Title: Bacterioferritin (bfr) in Escherichia coli

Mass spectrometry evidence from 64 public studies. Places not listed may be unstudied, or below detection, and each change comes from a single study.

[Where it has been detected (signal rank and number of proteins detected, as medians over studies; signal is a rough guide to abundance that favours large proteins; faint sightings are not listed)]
  cultured cells (Escherichia coli with Escherichia phage hildybeyeler) [#60 of 2400 (1 study)]
  cultured cells (Escherichia coli with Piromyces finnis) [#250 of 1600 (1 study)]
  adhered cells [#210 of 1000 (1 study)]
  biofilm [#350 of 2100 (2 studies, 210 to 480)]
  cultured cells [#460 of 1700 (54 studies, middle half 210 to 760)]
  cultured cells (Escherichia coli with Eggerthella lenta) [#470 of 1300 (1 study)]
  cultured cells (Escherichia coli with Escherichia virus T7) [#1300 of 2700 (1 study)]

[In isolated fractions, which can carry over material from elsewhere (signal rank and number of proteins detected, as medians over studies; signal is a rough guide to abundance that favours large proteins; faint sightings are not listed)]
  cultured cells, soluble high molecular weight fraction [#56 of 1800 (1 study)]
  cultured cells, 20S particles [#150 of 1100 (1 study)]
  cultured cells, extracellular vesicles [#160 of 750 (1 study)]
  cultured cells, 30S ribosomal particles [#200 of 1000 (1 study)]
  cultured cells, insoluble fraction [#310 of 1900 (1 study)]
  cultured cells, Tris/Triton X-100-soluble fraction [#240 of 820 (1 study)]

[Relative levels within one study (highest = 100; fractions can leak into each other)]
  fractions of cultured cells: Tris/Triton X-100-soluble fraction 100, Tris/SDS-soluble fraction 16, Tris-soluble fraction 6

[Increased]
  uropathogenic Escherichia coli CFT073 cells grown in MOPS glucose minimal medium; fur ryhB double deletion vs wild type, anaerobic growth: 2.9-fold (n=3)
  uropathogenic Escherichia coli CFT073 cells grown in MOPS glucose minimal medium; fur ryhB double deletion vs wild type, aerobic growth: 2.2-fold (n=3)
  uropathogenic Escherichia coli CFT073 cells grown in MOPS glucose minimal medium; aerobic vs anaerobic growth, wild type: 1.5-fold (n=3)
  Escherichia coli K-12 MG1655 cells grown in MOPS glucose minimal medium; fur ryhB double deletion vs wild type, anaerobic growth: 4.6-fold (n=3)
  Escherichia coli K-12 MG1655 cells grown in MOPS glucose minimal medium; fur ryhB double deletion vs wild type, aerobic growth: 2.3-fold (n=3)
  Escherichia coli K-12 DH5α cells grown in M9LB medium; exponential phase vs lag phase: 2.1-fold (n=3)
  Escherichia coli K-12 DH5α cells grown in M9LB medium; early stationary phase vs exponential phase: 1.4-fold (n=3)
  OOPS interphase (protein-RNA adducts) from UV-cross-linked Escherichia coli K-12 DH5α cells grown in M9LB medium; exponential phase vs lag phase: 1.7-fold (n=3)
  Escherichia coli BW25113 cells grown in M9 minimal medium; argR deletion vs wild type, both in glucose plus casamino acids: 1.7-fold (n=3)
  Escherichia coli BW25113 cells grown in M9 minimal medium; glucose plus casamino acids vs glucose only, argR deletion: 2-fold (n=3)

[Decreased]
  Escherichia coli MG1655 cells grown in LB; dnaKJ deletion vs wild type: 3.8-fold (n=2)
  Escherichia coli MG1655 cells grown in LB; dnaKJ and lon deletion vs wild type: 3.9-fold (n=2)
  Escherichia coli K-12 cells; editing-deficient IleRS vs wild-type IleRS, both with clpB deletion and valine added: 1.8-fold (n=4)
  Escherichia coli W3110 Δrha cells carrying a rhamnose-inducible expression vector, grown in LB; periplasmic hGH production (Hbp signal peptide) vs empty vector: 3.3-fold (n=3)
  Escherichia coli W3110 Δrha cells carrying a rhamnose-inducible expression vector, grown in LB; periplasmic hGH production (OmpA signal peptide) vs empty vector: 1.8-fold (n=3)
  Escherichia coli K12 cells recovered from titanium discs after 24 h; nanopillar surface NW-850-5 vs smooth titanium control surface: 3.1-fold (n=3)
  Escherichia coli K-12 MG1655 cells grown in MOPS glucose minimal medium; fur deletion vs wild type, aerobic growth: 1.6-fold (n=3)
  Escherichia coli K-12 cells growing in LB; 90 min outgrowth vs stationary phase (0 min): 19-fold (n=2)
  extraintestinal pathogenic Escherichia coli strain UTI89 grown in LB to mid-log phase; miaA deletion vs wild type: 1.8-fold (n=3)
  Escherichia coli K-12 MG1655 cells grown in Gutnick minimal medium and nitrogen-starved for 24 h; hfq deletion vs wild type: 4.8-fold (n=3)
  Escherichia coli BW25113 cells grown anaerobically in LB with nitrate; tusA deletion vs wild type: 2.1-fold (n=3)
  Escherichia coli BW25113 cells grown anaerobically in LB with nitrate; 2,2'-dipyridyl (iron chelation) vs no chelator, in tusA deletion: 3.2-fold (n=3)
  engineered formatotrophic Escherichia coli K4 strains carrying the mevalonate pathway plasmid; evolved K4Me2 vs K4e parental strain, during mevalonate production: 4-fold (n=4)

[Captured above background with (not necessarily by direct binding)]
  soluble lysate of Escherichia coli on Ni-NTA columns; Resc4 pull-down vs column without bait: quantified only in Resc4 bait (n=2)

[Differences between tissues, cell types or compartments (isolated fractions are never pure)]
  Escherichia coli K-12 MG1655 cells grown in LB to early stationary phase; Tris/Triton X-100-soluble fraction vs Tris-soluble fraction: 24-fold higher (n=3)
  Escherichia coli cultured cells; outer membrane vesicles vs parent whole bacteria: 2.9-fold lower (n=3)